# ACP5 Tartrate-resistant acid phosphatase type 5 in Equus caballus

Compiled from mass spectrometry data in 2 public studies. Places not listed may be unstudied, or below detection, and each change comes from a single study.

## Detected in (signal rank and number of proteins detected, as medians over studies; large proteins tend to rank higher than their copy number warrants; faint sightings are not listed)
• yolk sac fluid [rank 6 of 660 (1 study)]
• uterine fluid [rank 94 of 360 (1 study)]
• endometrium [rank 370 of 2000 (1 study)]